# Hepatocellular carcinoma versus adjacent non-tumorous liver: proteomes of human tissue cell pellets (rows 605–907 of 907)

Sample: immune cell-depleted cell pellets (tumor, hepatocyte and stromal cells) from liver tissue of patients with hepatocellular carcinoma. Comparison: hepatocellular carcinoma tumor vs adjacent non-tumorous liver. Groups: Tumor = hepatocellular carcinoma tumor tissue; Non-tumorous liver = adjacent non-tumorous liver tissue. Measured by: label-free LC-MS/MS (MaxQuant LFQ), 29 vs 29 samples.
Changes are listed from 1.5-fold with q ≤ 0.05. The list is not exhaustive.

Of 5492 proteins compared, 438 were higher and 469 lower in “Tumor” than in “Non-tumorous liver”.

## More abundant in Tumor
Gene	Description	Fold change
MMGT1	ER membrane protein complex subunit 5	1.9x
HSPA13	Heat shock 70 kDa protein 13	1.8x
SYVN1	E3 ubiquitin-protein ligase synoviolin	1.8x
CHD1L	Chromodomain-helicase-DNA-binding protein 1-like	1.8x
SNRPE	Small nuclear ribonucleoprotein E	1.8x
MRPS23	Small ribosomal subunit protein mS23	1.8x
TMEM63A	Mechanosensitive cation channel TMEM63A	1.8x
NDUFAF4	NADH dehydrogenase [ubiquinone] 1 alpha subcomplex assembly factor 4	1.8x
ACTA2/ACTG2	Actin, aortic smooth muscle	1.8x
RCC1	Regulator of chromosome condensation	1.8x
TIMM10	Mitochondrial import inner membrane translocase subunit Tim10	1.8x
COX20	Cytochrome c oxidase assembly protein COX20, mitochondrial	1.8x
RPF2	Ribosome production factor 2 homolog	1.8x
NCF1	Neutrophil cytosol factor 1	1.8x
SMC1A	Structural maintenance of chromosomes protein 1A	1.8x
MRPL17	Large ribosomal subunit protein bL17m	1.8x
ABCB6	ATP-binding cassette sub-family B member 6	1.8x
GIMAP5	GTPase IMAP family member 5	1.8x
MRPS5	Small ribosomal subunit protein uS5m	1.8x
LBR	Delta(14)-sterol reductase LBR	1.8x
EMD	Emerin	1.8x
TMCO1	Calcium load-activated calcium channel	1.8x
NCF2	Neutrophil cytosol factor 2	1.8x
NUP210	Nuclear pore membrane glycoprotein 210	1.8x
HSPA9	Stress-70 protein, mitochondrial	1.8x
MGAT2	Alpha-1,6-mannosyl-glycoprotein 2-beta-N-acetylglucosaminyltransferase	1.8x
MRPL38	Large ribosomal subunit protein mL38	1.8x
CLN6	Ceroid-lipofuscinosis neuronal protein 6	1.8x
CTSA	Lysosomal protective protein	1.8x
SMARCE1	SWI/SNF-related matrix-associated actin-dependent regulator of chromatin subfamily E member 1	1.8x
PUS1	Pseudouridylate synthase 1 homolog	1.8x
VPS18	Vacuolar protein sorting-associated protein 18 homolog	1.8x
MRPL21	Large ribosomal subunit protein bL21m	1.8x
VAPA	Vesicle-associated membrane protein-associated protein A	1.8x
ADSS2	Adenylosuccinate synthetase isozyme 2	1.8x
BCAP29	B-cell receptor-associated protein 29	1.8x
MRPS34	Small ribosomal subunit protein mS34	1.7x
HKDC1	Hexokinase HKDC1	1.7x
PPOX	Protoporphyrinogen oxidase	1.7x
EHD4	EH domain-containing protein 4	1.7x
CERS2	Ceramide synthase 2	1.7x
SMARCA5	SWI/SNF-related matrix-associated actin-dependent regulator of chromatin subfamily A member 5	1.7x
SFXN3	Sideroflexin-3	1.7x
TXNDC12	Thioredoxin domain-containing protein 12	1.7x
PPM1G	Protein phosphatase 1G	1.7x
AIFM2	Ferroptosis suppressor protein 1	1.7x
NUDCD1	NudC domain-containing protein 1	1.7x
G3BP1	Ras GTPase-activating protein-binding protein 1	1.7x
RBM14	RNA-binding protein 14	1.7x
P2RX4	P2X purinoceptor 4	1.7x
YARS2	Tyrosine--tRNA ligase, mitochondrial	1.7x
HSPA1B/HSPA1A	Heat shock 70 kDa protein 1B	1.7x
CPSF1	Cleavage and polyadenylation specificity factor subunit 1	1.7x
ATP2B4	Plasma membrane calcium-transporting ATPase 4	1.7x
SRSF3	Serine/arginine-rich splicing factor 3	1.7x
ABHD12	Lysophosphatidylserine lipase ABHD12	1.7x
CCDC127	Coiled-coil domain-containing protein 127	1.7x
HNRNPAB	Heterogeneous nuclear ribonucleoprotein A/B	1.7x
UTP18	U3 small nucleolar RNA-associated protein 18 homolog	1.7x
MRPL22	Large ribosomal subunit protein uL22m	1.7x
RUFY1	RUN and FYVE domain-containing protein 1	1.7x
GUK1	Guanylate kinase	1.7x
GRWD1	Glutamate-rich WD repeat-containing protein 1	1.7x
LETM1	Mitochondrial proton/calcium exchanger protein	1.7x
CDK11A/CDK11B	Cyclin-dependent kinase 11A	1.7x
PML	Protein PML	1.7x
PSAP	Prosaposin	1.7x
KIF5B	Kinesin-1 heavy chain	1.7x
DNAJB6	DnaJ homolog subfamily B member 6	1.7x
RNPS1	RNA-binding protein with serine-rich domain 1	1.7x
RHEB	GTP-binding protein Rheb	1.7x
MRPL14	Large ribosomal subunit protein uL14m	1.7x
PACS1	Phosphofurin acidic cluster sorting protein 1	1.7x
LAMP2	Lysosome-associated membrane glycoprotein 2	1.7x
DDX46	Probable ATP-dependent RNA helicase DDX46	1.7x
WDR26	WD repeat-containing protein 26	1.7x
COG7	Conserved oligomeric Golgi complex subunit 7	1.7x
HEXB	Beta-hexosaminidase subunit beta	1.7x
UNC45A	Protein unc-45 homolog A	1.7x
TIMM50	Mitochondrial import inner membrane translocase subunit TIM50	1.7x
PIGT	GPI-anchor transamidase component PIGT	1.7x
LRRC59	Leucine-rich repeat-containing protein 59	1.7x
MRPL48	Large ribosomal subunit protein mL48	1.7x
TM9SF3	Transmembrane 9 superfamily member 3	1.7x
LYN	Tyrosine-protein kinase Lyn	1.7x
ACBD3	Golgi resident protein GCP60	1.6x
MRPL18	Large ribosomal subunit protein uL18m	1.6x
MRPL45	Large ribosomal subunit protein mL45	1.6x
SPTLC1	Serine palmitoyltransferase 1	1.6x
MRPS16	Small ribosomal subunit protein bS16m	1.6x
TM9SF2	Transmembrane 9 superfamily member 2	1.6x
MRPL39	Large ribosomal subunit protein mL39	1.6x
ALDH18A1	Delta-1-pyrroline-5-carboxylate synthase	1.6x
NUCB1	Nucleobindin-1	1.6x
HSPA5	Endoplasmic reticulum chaperone BiP	1.6x
SYPL1	Synaptophysin-like protein 1	1.6x
NEK7	Serine/threonine-protein kinase Nek7	1.6x
FLOT2	Flotillin-2	1.6x
ERMP1	Endoplasmic reticulum metallopeptidase 1	1.6x
HSDL1	Inactive hydroxysteroid dehydrogenase-like protein 1	1.6x
XRN2	5'-3' exoribonuclease 2	1.6x
BOLA2	BolA-like protein 2	1.6x
ZFPL1	Zinc finger protein-like 1	1.6x
ATP6V0D1	V-type proton ATPase subunit d 1	1.6x
LBP	Lipopolysaccharide-binding protein	1.6x
ENPP4	Bis(5'-adenosyl)-triphosphatase ENPP4	1.6x
NIFK	MKI67 FHA domain-interacting nucleolar phosphoprotein	1.6x
FKBP9	Peptidyl-prolyl cis-trans isomerase FKBP9	1.6x
DTYMK	Thymidylate kinase	1.6x
F10	Coagulation factor X	1.6x
DNAJB11	DnaJ homolog subfamily B member 11	1.6x
LMNA	Prelamin-A/C	1.6x
MRPL11	Large ribosomal subunit protein uL11m	1.6x
DDX47	Probable ATP-dependent RNA helicase DDX47	1.6x
LMNB1	Lamin-B1	1.6x
FHL3	Four and a half LIM domains protein 3	1.6x
STX18	Syntaxin-18	1.5x
LARP1	La-related protein 1	1.5x
CEACAM1	Cell adhesion molecule CEACAM1	1.5x
ATP6AP1	V-type proton ATPase subunit S1	1.5x
SOD2	Superoxide dismutase [Mn], mitochondrial	1.5x
PCYT1A	Choline-phosphate cytidylyltransferase A	1.5x
H2AZ2/H2AZ1	Histone H2A.V	1.5x
TMX1	Thioredoxin-related transmembrane protein 1	1.5x
BSG	Basigin	1.5x
CKAP5	Cytoskeleton-associated protein 5	1.5x
DENND4C	DENN domain-containing protein 4C	1.5x
VDAC2	Non-selective voltage-gated ion channel VDAC2	1.5x
CD59	CD59 glycoprotein	1.5x
ITGB1	Integrin beta-1	1.5x
MAN2A1	Alpha-mannosidase 2	1.5x
LARS2	Leucine--tRNA ligase, mitochondrial	1.5x
U2AF1	Splicing factor U2AF 35 kDa subunit	1.5x
ATP6V0C	V-type proton ATPase 16 kDa proteolipid subunit c	1.5x
RAE1	mRNA export factor RAE1	1.5x
PI4K2A	Phosphatidylinositol 4-kinase type 2-alpha	1.5x

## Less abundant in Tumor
Gene	Protein	Fold change
AKT2	RAC-beta serine/threonine-protein kinase	2x
PDLIM2	PDZ and LIM domain protein 2	2x
QNG1	Queuosine 5'-phosphate N-glycosylase/hydrolase	2x
MACROD1	ADP-ribose glycohydrolase MACROD1	2x
ACSM5	Acyl-coenzyme A synthetase ACSM5, mitochondrial	2x
ABCA6	ATP-binding cassette sub-family A member 6	2x
NAPRT	Nicotinate phosphoribosyltransferase	2x
PKP2	Plakophilin-2	2x
TLCD4	TLC domain-containing protein 4	2x
ALDH6A1	Methylmalonate-semialdehyde/malonate-semialdehyde dehydrogenase [acylating], mitochondrial	2x
IDH1	Isocitrate dehydrogenase [NADP] cytoplasmic	2x
NIT2	Omega-amidase NIT2	2x
CYP2E1	Cytochrome P450 2E1	2x
GSS	Glutathione synthetase	2x
ALDOC	Fructose-bisphosphate aldolase C	2x
APEH	Acylamino-acid-releasing enzyme	2x
MSRA	Mitochondrial peptide methionine sulfoxide reductase	2x
PRKAG1	5'-AMP-activated protein kinase subunit gamma-1	2x
OGDHL	2-oxoglutarate dehydrogenase-like, mitochondrial	1.9x
PMM2	Phosphomannomutase 2	1.9x
CD163	Scavenger receptor cysteine-rich type 1 protein M130	1.9x
SORBS2	Sorbin and SH3 domain-containing protein 2	1.9x
HMGCL	Hydroxymethylglutaryl-CoA lyase, mitochondrial	1.9x
APOL3	Apolipoprotein L3	1.9x
PTGR1	Prostaglandin reductase 1	1.9x
DCAF11	DDB1- and CUL4-associated factor 11	1.9x
GCDH	Glutaryl-CoA dehydrogenase, mitochondrial	1.9x
ALDH2	Aldehyde dehydrogenase, mitochondrial	1.9x
FASN	Fatty acid synthase	1.9x
EHD3	EH domain-containing protein 3	1.9x
AMT	Aminomethyltransferase, mitochondrial	1.9x
PLA2G12B	Group XIIB secretory phospholipase A2-like protein	1.9x
AHCY	Adenosylhomocysteinase	1.9x
TPP2	Tripeptidyl-peptidase 2	1.9x
SLCO1B1	Solute carrier organic anion transporter family member 1B1	1.9x
CD81	CD81 antigen	1.9x
ECHS1	Enoyl-CoA hydratase, mitochondrial	1.9x
PRKAB2	5'-AMP-activated protein kinase subunit beta-2	1.9x
IVD	Isovaleryl-CoA dehydrogenase, mitochondrial	1.9x
USP15	Ubiquitin carboxyl-terminal hydrolase 15	1.9x
BDH1	D-beta-hydroxybutyrate dehydrogenase, mitochondrial	1.9x
CRK	Adapter molecule crk	1.9x
EML2	Echinoderm microtubule-associated protein-like 2	1.9x
BCL2L13	Bcl-2-like protein 13	1.9x
HK3	Hexokinase-3	1.9x
CBR1	Carbonyl reductase [NADPH] 1	1.9x
PCTP	Phosphatidylcholine transfer protein	1.9x
ABHD2	Monoacylglycerol lipase ABHD2	1.9x
KLKB1	Plasma kallikrein	1.9x
HIBCH	3-hydroxyisobutyryl-CoA hydrolase, mitochondrial	1.9x
PGPEP1	Pyroglutamyl-peptidase 1	1.9x
MAN2C1	Alpha-mannosidase 2C1	1.9x
PLPBP	Pyridoxal phosphate homeostasis protein	1.9x
PEBP1	Phosphatidylethanolamine-binding protein 1	1.9x
PSMB7	Proteasome subunit beta type-7	1.8x
RIDA	2-iminobutanoate/2-iminopropanoate deaminase	1.8x
WIPI2	WD repeat domain phosphoinositide-interacting protein 2	1.8x
GGT5	Glutathione hydrolase 5 proenzyme	1.8x
LRRC40	Leucine-rich repeat-containing protein 40	1.8x
ARPC1A	Actin-related protein 2/3 complex subunit 1A	1.8x
SCYL1	N-terminal kinase-like protein	1.8x
SLC25A15	Mitochondrial ornithine transporter 1	1.8x
MTHFS	5-formyltetrahydrofolate cyclo-ligase	1.8x
APCS	Serum amyloid P-component	1.8x
PLSCR4	Phospholipid scramblase 4	1.8x
HAGH	Hydroxyacylglutathione hydrolase, mitochondrial	1.8x
GALE	UDP-glucose 4-epimerase	1.8x
HGD	Homogentisate 1,2-dioxygenase	1.8x
PSMA4	Proteasome subunit alpha type-4	1.8x
UBE2D2/UBE2D3	Ubiquitin-conjugating enzyme E2 D2	1.8x
CCDC25	Coiled-coil domain-containing protein 25	1.8x
KRT18	Keratin, type I cytoskeletal 18	1.8x
PCBD1	Pterin-4-alpha-carbinolamine dehydratase	1.8x
CBR4	3-oxoacyl-[acyl-carrier-protein] reductase	1.8x
AKR7A2	Aflatoxin B1 aldehyde reductase member 2	1.8x
SEC24D	Protein transport protein Sec24D	1.8x
VSNL1	Visinin-like protein 1	1.8x
FERMT2	Fermitin family homolog 2	1.8x
LIMS2	LIM and senescent cell antigen-like-containing domain protein 2	1.7x
PRKAA1	5'-AMP-activated protein kinase catalytic subunit alpha-1	1.7x
PPP2R1B	Serine/threonine-protein phosphatase 2A 65 kDa regulatory subunit A beta isoform	1.7x
GATM	Glycine amidinotransferase, mitochondrial	1.7x
PARVA	Alpha-parvin	1.7x
SCRN2	Secernin-2	1.7x
CNDP2	Cytosolic non-specific dipeptidase	1.7x
GOT2	Aspartate aminotransferase, mitochondrial	1.7x
SLC25A10	Mitochondrial dicarboxylate carrier	1.7x
ANXA4	Annexin A4	1.7x
PPP1R7	Protein phosphatase 1 regulatory subunit 7	1.7x
CZIB	CXXC motif containing zinc binding protein	1.7x
PHYH	Phytanoyl-CoA dioxygenase, peroxisomal	1.7x
CARHSP1	Calcium-regulated heat-stable protein 1	1.7x
PRPSAP1	Phosphoribosyl pyrophosphate synthase-associated protein 1	1.7x
QDPR	Dihydropteridine reductase	1.7x
RETSAT	All-trans-retinol 13,14-reductase	1.7x
MCCC1	Methylcrotonoyl-CoA carboxylase subunit alpha, mitochondrial	1.7x
MT-ND2	NADH-ubiquinone oxidoreductase chain 2	1.7x
GLOD4	Glyoxalase domain-containing protein 4	1.7x
ESD	S-formylglutathione hydrolase	1.7x
BLVRB	Flavin reductase (NADPH)	1.7x
SLC25A20	Mitochondrial carnitine/acylcarnitine carrier protein	1.7x
LSS	Lanosterol synthase	1.7x
DBT	Lipoamide acyltransferase component of branched-chain alpha-keto acid dehydrogenase complex, mitochondrial	1.7x
ANXA6	Annexin A6	1.7x
CBR3	Carbonyl reductase [NADPH] 3	1.7x
SNX5	Sorting nexin-5	1.7x
SARS1	Serine--tRNA ligase, cytoplasmic	1.7x
EPS8L2	Epidermal growth factor receptor kinase substrate 8-like protein 2	1.7x
MDH1	Malate dehydrogenase, cytoplasmic	1.7x
CMPK1	UMP-CMP kinase	1.6x
PPP6R2	Serine/threonine-protein phosphatase 6 regulatory subunit 2	1.6x
GLO1	Lactoylglutathione lyase	1.6x
ALDH1A1	Aldehyde dehydrogenase 1A1	1.6x
ITGB3	Integrin beta-3	1.6x
FAM114A1	Protein NOXP20	1.6x
IGHM	Immunoglobulin heavy constant mu	1.6x
PYGB	Glycogen phosphorylase, brain form	1.6x
PRPS1	Ribose-phosphate pyrophosphokinase 1	1.6x
SRP54	Signal recognition particle subunit SRP54	1.6x
ALDH9A1	4-trimethylaminobutyraldehyde dehydrogenase	1.6x
ALB	Albumin	1.6x
HPX	Hemopexin	1.6x
CPT2	Carnitine O-palmitoyltransferase 2, mitochondrial	1.6x
SH3BGRL2	SH3 domain-binding glutamic acid-rich-like protein 2	1.6x
LPIN2	Phosphatidate phosphatase LPIN2	1.6x
CAPN5	Calpain-5	1.6x
DCUN1D1	DCN1-like protein 1	1.6x
GDI2	Rab GDP dissociation inhibitor beta	1.6x
TUBA4A	Tubulin alpha-4A chain	1.6x
PDLIM5	PDZ and LIM domain protein 5	1.6x
IQGAP2	Ras GTPase-activating-like protein IQGAP2	1.6x
LDHA	L-lactate dehydrogenase A chain	1.6x
ERG28	Ergosterol biosynthetic protein 28 homolog	1.6x
USO1	General vesicular transport factor p115	1.6x
SNX9	Sorting nexin-9	1.6x
COX8A	Cytochrome c oxidase subunit 8A, mitochondrial	1.6x
VPS26C	Vacuolar protein sorting-associated protein 26C	1.6x
ECH1	Delta(3,5)-Delta(2,4)-dienoyl-CoA isomerase, mitochondrial	1.6x
APOD	Apolipoprotein D	1.6x
HEBP1	Heme-binding protein 1	1.6x
ABCC6	ATP-binding cassette sub-family C member 6	1.6x
NHLRC2	NHL repeat-containing protein 2	1.6x
AHCYL1	S-adenosylhomocysteine hydrolase-like protein 1	1.6x
IGHG1	Immunoglobulin heavy constant gamma 1	1.6x
SUCLG2	Succinate--CoA ligase [GDP-forming] subunit beta, mitochondrial	1.6x
CLIC2	Chloride intracellular channel protein 2	1.5x
PSMB3	Proteasome subunit beta type-3	1.5x
GMPPA	Mannose-1-phosphate guanylyltransferase regulatory subunit alpha	1.5x
PSMA6	Proteasome subunit alpha type-6	1.5x
TGM2	Protein-glutamine gamma-glutamyltransferase 2	1.5x
PDIA5	Protein disulfide-isomerase A5	1.5x
PPCS	Phosphopantothenate--cysteine ligase	1.5x
AMPD2	AMP deaminase 2	1.5x
TMT1A	Thiol S-methyltransferase TMT1A	1.5x
SEPHS2	Selenide, water dikinase 2	1.5x
GCLC	Glutamate--cysteine ligase catalytic subunit	1.5x
ALDH1B1	Aldehyde dehydrogenase X, mitochondrial	1.5x
SDHB	Succinate dehydrogenase [ubiquinone] iron-sulfur subunit, mitochondrial	1.5x
CPOX	Oxygen-dependent coproporphyrinogen-III oxidase, mitochondrial	1.5x
GLUD1	Glutamate dehydrogenase 1, mitochondrial	1.5x
TARS1	Threonine--tRNA ligase 1, cytoplasmic	1.5x
FNTA	Protein farnesyltransferase/geranylgeranyltransferase type-1 subunit alpha	1.5x
GPI	Glucose-6-phosphate isomerase	1.5x
PSME1	Proteasome activator complex subunit 1	1.5x
PSMA1	Proteasome subunit alpha type-1	1.5x
IGHG4	Immunoglobulin heavy constant gamma 4	1.5x
AP2A2	AP-2 complex subunit alpha-2	1.5x